## Glycine max Tubulin alpha chain (LOC100787058)

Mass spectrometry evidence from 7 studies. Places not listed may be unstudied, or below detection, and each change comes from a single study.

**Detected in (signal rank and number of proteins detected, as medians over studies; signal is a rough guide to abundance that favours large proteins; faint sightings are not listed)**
• root	#58 of 5500 (1 study)
• radicle	#79 of 3100 (1 study)
• leaf	#340 of 1900 (3 studies, 160 to 440)
• alternative protein food	#640 of 4300 (1 study)
• leaf (Glycine max with Tetranychus urticae)	#380 of 840 (1 study)
• seed	#780 of 3500 (1 study)

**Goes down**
• leaves of soybean plants (Glycine max) | Tetranychus urticae infestation (21 days) vs not infested | 4x (n=3)